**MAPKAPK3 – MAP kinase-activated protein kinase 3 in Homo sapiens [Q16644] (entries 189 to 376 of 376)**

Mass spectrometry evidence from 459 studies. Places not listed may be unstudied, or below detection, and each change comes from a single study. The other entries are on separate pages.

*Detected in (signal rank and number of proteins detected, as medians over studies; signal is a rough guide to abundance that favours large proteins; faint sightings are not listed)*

- MRC-5 cells | #3300 of 5900 (1 study)
- LNCaP AI cells | #3500 of 6700 (1 study)
- tumor pericytes | #3200 of 5600 (1 study)
- iPSC-derived cardiomyocytes | #4500 of 11000 (1 study)
- Huh7 cells | #3700 of 7200 (3 studies, 3200 to 7000)
- SK-MEL-147 cells | #3900 of 8000 (1 study)
- UT-7 cells | #3300 of 5900 (1 study)
- H460 cells | #3500 of 6500 (1 study)
- induced pluripotent stem cells | #3800 of 7700 (7 studies, 3000 to 4500)
- 143B cells | #3000 of 4500 (1 study)
- pancreatic cancer cells | #3800 of 7000 (2 studies, 2900 to 4700)
- blastocyst | #3400 of 5800 (1 study)
- HaCaT cells | #4100 of 8400 (3 studies, 2800 to 4400)
- melanoma cells | #3500 of 6100 (2 studies, 2800 to 4300)
- HUVEC-CS cells | #3500 of 5900 (1 study)
- A375 cells | #4100 of 8100 (3 studies, 4000 to 5000)
- patient-derived tumoroids | #3700 of 6600 (1 study)
- SUM159PT cells | #3900 of 7200 (1 study)
- K562 cells | #3800 of 7000 (14 studies, middle half 3400 to 4300)
- UM-UC-3 cells | #3300 of 5200 (1 study)
- dermal fibroblasts | #3500 of 5800 (3 studies, 3000 to 4000)
- 22Rv1 cells | #3600 of 6000 (2 studies, 3200 to 3900)
- VL-17A cells | #3600 of 6100 (1 study)
- LNCaP cells | #3700 of 6400 (4 studies, 1800 to 4400)
- DAOY cells | #3900 of 7000 (1 study)
- EA.hy926 cells | #4200 of 7900 (2 studies, 3500 to 4900)
- stem cell-derived cerebral organoids | #3500 of 5600 (1 study)
- Calu-3 cells (Homo sapiens with Severe acute respiratory syndrome coronavirus 2) | #4100 of 7400 (3 studies, 2800 to 4200)
- NCI-H1568 cells | #4000 of 7200 (1 study)
- T47D cells | #3300 of 4800 (3 studies, 1700 to 4200)
- LM3 cells | #3500 of 5300 (1 study)
- synovial membrane | #4000 of 7000 (1 study)
- BT-474 cells | #4100 of 7300 (2 studies, 3300 to 5000)
- PANC-1 cells | #4400 of 8400 (1 study)
- RC-K8 cells | #4300 of 7800 (1 study)
- MDA-MB-231-LM2 cells | #3600 of 5600 (1 study)
- Caco-2 cells | #3700 of 5800 (2 studies, 2600 to 4700)
- HepG2 cells | #4300 of 7800 (7 studies, 3400 to 5200)
- SKOV3-IP1 cells | #3900 of 6300 (1 study)
- RS4;11 cells | #3700 of 5800 (1 study)
- SD-1 cells | #3700 of 5700 (1 study)
- head and neck squamous cell carcinoma tumor | #4700 of 9200 (1 study)
- MCF-7 cells | #4200 of 7400 (11 studies, middle half 3500 to 4700)
- jejunal enterocytes | #3900 of 6200 (1 study)
- LPS141 cells | #4000 of 6600 (1 study)
- HFFF-TERT fibroblasts (Homo sapiens with human cytomegalovirus) | #4200 of 7300 (1 study)
- memory T cells | #3700 of 5500 (1 study)
- SH-SY5Y cells | #4700 of 8700 (5 studies, 3600 to 6500)
- A549 cells | #4500 of 8100 (6 studies, 2700 to 5900)
- neural progenitor cells | #3800 of 5700 (1 study)
- enteroids | #4000 of 6300 (1 study)
- H1299 cells | #4400 of 7500 (2 studies, 4000 to 4700)
- cultured adipocytes | #3900 of 6000 (1 study)
- cervical squamous cell carcinoma cells | #4000 of 6300 (1 study)
- K029A cells | #4100 of 6600 (1 study)
- HT-29 cells | #4700 of 8300 (4 studies, 3400 to 5800)
- A549-ACE2 cells (Homo sapiens with Severe acute respiratory syndrome coronavirus 2) | #3900 of 5700 (1 study)
- colorectal tumor | #5100 of 10000 (1 study)
- BT-20 cells | #4600 of 8100 (1 study)
- telencephalic organoids | #4000 of 5900 (1 study)
- HEK293 cells | #4400 of 7300 (15 studies, middle half 3500 to 4900)
- SNU-423 cells | #4200 of 6600 (1 study)
- PSN1 cells | #4900 of 8900 (1 study)
- umbilical vein endothelial cells | #4200 of 6500 (1 study)
- jejunal mucosa | #4200 of 6400 (1 study)
- WM239A cells | #4400 of 7200 (1 study)
- pancreatic tumor | #4700 of 8200 (2 studies, 4500 to 4900)
- KM12L4a cells | #3900 of 5600 (1 study)
- cerebral organoids | #4500 of 7300 (2 studies, 4200 to 4700)
- proximal tubular epithelial cells | #4200 of 6400 (1 study)
- colon organoids | #4500 of 7500 (1 study)
- SW1990 cells | #4400 of 7000 (1 study)
- HFFF-TERT fibroblasts | #4200 of 6400 (2 studies, 3800 to 4700)
- Caco-2 cells (Homo sapiens with Severe acute respiratory syndrome coronavirus 2) | #4200 of 6300 (2 studies, 3600 to 4800)
- kidney tubulointerstitium | #4400 of 6800 (1 study)
- SaOS-2 cells | #4500 of 7000 (1 study)
- metastatic pancreatic ductal adenocarcinoma tumor | #4500 of 7000 (1 study)
- HFFF-TERT fibroblasts (Homo sapiens with Vaccinia virus) | #4400 of 6500 (2 studies, 3800 to 4900)
- OV231 cells | #4600 of 7200 (1 study)
- JJN-3 cells | #5000 of 8400 (1 study)
- hESC-derived organoids | #4600 of 7200 (1 study)
- OPM-2 cells | #4900 of 8100 (1 study)
- jejunal enteroids | #4500 of 6700 (1 study)
- BT-549 cells | #4600 of 7000 (1 study)
- mesenchymal stem cells | #4700 of 7500 (1 study)
- gastric cancer cell lines | #4800 of 7500 (1 study)
- adrenal gland | #4400 of 6300 (1 study)
- NCI-H660 cells | #5400 of 9500 (1 study)
- LS180 cells | #5800 of 11000 (1 study)
- RCC4 cells | #4400 of 6300 (1 study)
- MCF7 and T47D cells | #4900 of 7400 (1 study)
- breast | #4900 of 7300 (1 study)
- A2780 cells | #5000 of 7600 (2 studies, 4900 to 5100)
- Ewing sarcoma cells | #4900 of 7300 (1 study)
- ARPE-19 cells | #5300 of 8300 (1 study)
- retinal pigment epithelium | #4900 of 7100 (1 study)
- A549 cells (Homo sapiens with Influenza A virus) | #5500 of 8800 (2 studies, 5300 to 5600)
- fibroblasts | #5000 of 7300 (1 study)
- SK-MEL-28 cells | #6100 of 11000 (1 study)
- LP-1 cells | #5300 of 8100 (1 study)
- fibroblasts (Homo sapiens with Murine respirovirus) | #5100 of 7300 (1 study)
- cultured cancer cells | #5400 of 8300 (1 study)
- NCI-H929 cells | #5500 of 8500 (1 study)
- Merkel cell carcinoma xenograft tumor (Homo sapiens with Mus musculus) | #6200 of 11000 (1 study)
- kidney endothelial cells | #5600 of 8500 (1 study)
- lung endothelial cells | #5700 of 8500 (1 study)
- HEK293 Flp-In cells | #5800 of 8400 (1 study)
- brain endothelial cells | #5900 of 8500 (1 study)
- T-REx-293 cells | #6200 of 8900 (1 study)

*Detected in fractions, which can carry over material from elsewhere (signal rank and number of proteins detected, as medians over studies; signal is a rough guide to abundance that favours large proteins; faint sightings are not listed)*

- neutrophils, cytosol | #400 of 1500 (1 study)
- PC-3 cells, extracellular vesicles | #820 of 3600 (1 study)
- LNCaP cells, extracellular vesicles | #1100 of 3800 (1 study)

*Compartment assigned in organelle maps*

- cytosol | U2OS cells, Flp-In 293 cells, HEK293 cells, SGBS adipocytes, SGBS preadipocytes

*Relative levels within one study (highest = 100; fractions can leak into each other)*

- HCC1937 cells 100, HCC70 cells 91, HCC1954 cells 88, SK-BR-3 cells 77, down to BT-549 cells 41
- RKO cells 100, induced pluripotent stem cells 56, HT-29 cells 35
- KG-1a cells 100, SKM-1 cells 66, PL-21 cells 62, U-937 cells 62, down to RS4;11 cells 12
- TALL-104 cells 100, DND-41 cells 99, COG-LL-332h cells 84, CCRF-HSB-2 cells 76, down to TANOUE cells 21
- U2OS cells 100, HCT116 cells 93, HEK293T cells 66, RPE1 cells 54
- Jurkat cells 100, NCI-H1975 cells 80, BLM cells 74, A431 cells 70, down to MCF7 cells 31
- fractions of neural stem cells: cytosol 100, whole 88, nucleus 27
- NOMO-1 cells 100, MOLM-16 cells 81, K562 cells 45

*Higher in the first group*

- 22Rv1 prostate cancer cells vs benign RWPE-1 cells, both in MEM [human 22Rv1 prostate cancer cells vs human RWPE-1 benign prostate epithelial cells]: 1.5x (n=3)
- IFNα (500 U/ml, 16 h) vs no IFNα, in V5-EGFP expressing cells [human A549 cells expressing doxycycline-induced V5-tagged proteins]: quantified only in EGFP IFN (n=3)
- triple-negative breast tumor vs matched adjacent non-tumor tissue [surgically resected breast tissue from patients with triple-negative breast cancer]: 1.7x (n=9)
- DZNep vs vehicle, mock-infected [primary normal human bronchial epithelial cells (NHBE) grown in culture]: 1.7x (n=6)
- SARS-CoV-2 infection (24 h) vs mock [human Calu-3 cells]: 1.8x (n=3)
- orthochromatic stage vs polychromatophilic stage [FACS-sorted erythroid cells from in vitro differentiation of human CD34+ hematopoietic stem and progenitor cells]: 1.9x (n=4)
- BRG1 knockout after 8 months vs early time point [human HCT116 colorectal cancer cells]: 1.3x (n=2)
- day 60 vs day 5 of maturation, wild type [human iPSC-derived cardiomyocytes]: 59x (n=3)
- day 60 vs day 5 of maturation, cTnC D65A mutant [human iPSC-derived cardiomyocytes]: 11x (n=3)
- hepatocellular carcinoma tumor vs adjacent non-tumor tissue [liver tissue from patients with hepatocellular carcinoma]: 1.7x (n=124)
- IGF1 supplementation vs none, day 10 of differentiation [primary human myotubes differentiated in culture from skeletal muscle myoblasts in serum-free medium]: quantified only in +IGF1 day 10 (n=4)
- PC3 prostate cancer cells vs benign RWPE-1 cells, both in MEM [human PC3 prostate cancer cells vs human RWPE-1 benign prostate epithelial cells]: 2.5x (n=3)
- day 18 vs day 0 of neuronal induction, 2D culture [human ReNcell neural stem cells differentiated into neurons]: 1.5x (n=2)
- 48 h after enzymatic dissociation vs undissociated monolayer [human induced pluripotent stem cell-derived retinal pigment epithelium monolayers]: 1.4x (n=3)
- enlarged cells vs contact-inhibited cells, both in palbociclib for 6 days [human RPE1 cells arrested in G1 with palbociclib]: 1.6x (n=3)
- FT671 vs DMSO, undifferentiated [human SH-SY5Y neuroblastoma cells]: 1.7x (n=3)
- differentiation for 10 days vs undifferentiated, wild type [human SH-SY5Y neuroblastoma cells]: 1.9x (n=3)
- CDS2 knockout vs control sgRNA [human SK-MEL-2 melanoma cells]: 1.7x (n=4)
- periprosthetic joint infection vs non-infectious arthroplasty failure [sonicate fluid from arthroplasty components removed at revision surgery from people]: 3.4x (n=24)
- temozolomide for 6 days vs untreated [human U251 glioblastoma cells under continuous temozolomide treatment]: 1.7x (n=5)

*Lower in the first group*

- TGS1 knockdown vs control shRNA [human acute myeloid leukaemia cells]: 1.8x (n=3)
- osteogenic induction for 14 days vs growth medium (day 0), mock control cells [human ASC/TERT1 adipose-derived mesenchymal stem cells carrying an empty vector]: 1.9x (n=3)
- ARDS vs healthy control [sorted CD14++CD16- classical blood monocytes of adults]: 2.1x (n=4)
- cortical organoids (IDMA medium) vs undifferentiated iPSCs [10-week cortical organoids differentiated from human induced pluripotent stem cells vs human induced pluripotent stem cells (UCLiOO017-A-1 line)]: quantified only in iPSC (n=3)
- polychromatophilic stage vs late basophilic stage [FACS-sorted erythroid cells from in vitro differentiation of human CD34+ hematopoietic stem and progenitor cells]: 1.5x (n=4)
- gefitinib-resistant HCC827/GR vs parental HCC827 [human HCC827 lung adenocarcinoma cells]: 2x (n=3)
- chronic heat stress 39 °C for 1 day vs 37 °C, wild type [human HEK293T cells]: 1.6x (n=3)
- chronic heat stress 39 °C for 4 days vs 37 °C, wild type [human HEK293T cells]: 1.6x (n=3)
- Ngn2-induced neurons (18 days) vs hiPSCs [human hiPSC-derived Ngn2-induced neurons vs human hiPSCs]: 6.3x (n=2)
- day 4 vs day 0 of neuronal differentiation [H9 human embryonic stem cells differentiating into induced neurons by NGN2 induction]: 1.4x (n=2)
- day 6 vs day 0 of neuronal differentiation [H9 human embryonic stem cells differentiating into induced neurons by NGN2 induction]: 1.7x (n=2)
- day 8 vs day 0 of neuronal differentiation [H9 human embryonic stem cells differentiating into induced neurons by NGN2 induction]: 2x (n=2)
- day 10 vs day 0 of neuronal differentiation [H9 human embryonic stem cells differentiating into induced neurons by NGN2 induction]: 2.3x (n=2)
- day 12 vs day 0 of neuronal differentiation [H9 human embryonic stem cells differentiating into induced neurons by NGN2 induction]: 2.6x (n=2)
- day 7 of neuronal induction vs undifferentiated iPSCs [human iPSC-derived cells carrying doxycycline-inducible NGN2, cultured feeder-free]: 6.1x (n=3)
- day 14 of neuronal induction vs undifferentiated iPSCs [human iPSC-derived cells carrying doxycycline-inducible NGN2, cultured feeder-free]: 3.9x (n=3)
- iPSC-derived endothelial cells (day 21) vs undifferentiated iPSCs [human iPSC-derived endothelial cells vs human induced pluripotent stem cells]: 4.5x (n=3)
- day 1 vs day 0 of doxycycline-induced NGN3 differentiation [human NGN3-inducible iPSC-derived neurons (NGN3m line) differentiated in culture]: 1.8x (n=3)
- day 3 vs day 0 of doxycycline-induced NGN3 differentiation [human NGN3-inducible iPSC-derived neurons (NGN3m line) differentiated in culture]: 2.8x (n=3)
- day 5 vs day 0 of doxycycline-induced NGN3 differentiation [human NGN3-inducible iPSC-derived neurons (NGN3m line) differentiated in culture]: quantified only in Day 0 (n=3)
- chronic BRAF-inhibitor resistant vs parental, both DMSO-treated [human K029A melanoma cells]: 1.4x (n=3)
- imatinib-resistant ImR vs parental K562, both drug-free [human K562 chronic myeloid leukemia cells and their imatinib-resistant derivative ImR]: 1.4x (n=4)
- differentiation day 1 (24 h) vs proliferating myoblasts (day -1) [immortalized human KM155C25 skeletal muscle satellite cells]: 1.3x (n=3)
- differentiation day 2 (48 h) vs proliferating myoblasts (day -1) [immortalized human KM155C25 skeletal muscle satellite cells]: 1.5x (n=3)
- differentiation day 3 (72 h) vs proliferating myoblasts (day -1) [immortalized human KM155C25 skeletal muscle satellite cells]: 1.8x (n=3)
- differentiation day 4 (96 h) vs proliferating myoblasts (day -1) [immortalized human KM155C25 skeletal muscle satellite cells]: 1.8x (n=3)
- large cell neuroendocrine carcinoma vs adenocarcinoma [early-stage non-small cell lung cancer tumours]: 1.4x (n=10)
- long-term estrogen-deprived (LTED) cells in their own estrogen-free medium vs parental cells in normal medium [human MCF7 breast cancer cells]: 1.7x (n=3)
- ALKAL2 with lorlatinib vs ALKAL2 alone, 24 h [human NB1 neuroblastoma cells]: 1.3x (n=2)
- day 60 vs day 40 [intact dorsal forebrain-enriched telencephalic organoids grown from human H9 embryonic stem cells]: 1.4x (n=3)
- MVA infection (12 h) vs mock-infected (12 h) [PMA-differentiated human THP-1 macrophages]: 1.3x (n=2)
- MVA infection with cytosine arabinoside (12 h) vs mock-infected (12 h) [PMA-differentiated human THP-1 macrophages]: 1.3x (n=2)
- PMA-differentiated M0 macrophages vs undifferentiated THP-1 monocytes [PMA-differentiated human THP-1 macrophages vs human THP-1 cells]: 1.6x (n=3)
- 2% DMSO vs N2B27 medium without DMSO [human naive pluripotent stem cells differentiated in 2D culture toward trophectoderm]: 1.7x

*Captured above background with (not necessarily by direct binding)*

- 673A-MA probe pull-down vs DMSO no-probe control [streptavidin pull-downs from human cells with doxycycline-induced NRAS Q61R expression after 14 days of senescence induction]: quantified only in 673A-MA probe (n=4)

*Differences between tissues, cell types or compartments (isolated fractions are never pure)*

- density fraction 8 vs fraction 1 [extracellular vesicles isolated by density gradient from postmortem brain tissue of individuals with Alzheimer's disease]: quantified only in Fraction 1 (n=5)
- nucleus vs cytosol, resting cells [Homo sapiens CD4+ T cells]: 4.3x lower (n=3)
- membrane/organelle fraction vs cytosol, resting cells [Homo sapiens CD4+ T cells]: 3.1x lower (n=3)
- HepG2 cells vs PH5CH hepatocytes [Homo sapiens]: 4.1x higher (n=3)
- HLE cells vs PH5CH hepatocytes [Homo sapiens]: 2.8x higher (n=3)
- HT-29 cells vs iPSCs [Homo sapiens]: 1.6x lower (n=3)
- nucleus vs whole cell input [human neural stem cells]: 2.6x lower (n=4)
- nucleus vs cytosol [human neural stem cells]: 3.1x lower (n=4)
- RKO cells vs iPSCs [Homo sapiens]: 1.8x higher (n=3)
- type II vs type I fibers, before training [Homo sapiens skeletal muscle]: 2.1x higher (n=12)

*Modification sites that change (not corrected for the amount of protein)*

- T201 phosphorylation (Q16644): bFGF (50 ng/ml, 5 min) vs PBS, both with Prostetin pretreatment [human D425 medulloblastoma cells]: 1.6x higher (n=3)
- Y346 phosphotyrosine (Q16644): BTK L528W vs wild-type BTK, both DMSO-treated [human TMD8 lymphoma cells expressing BTK]: 1.3x higher (n=2)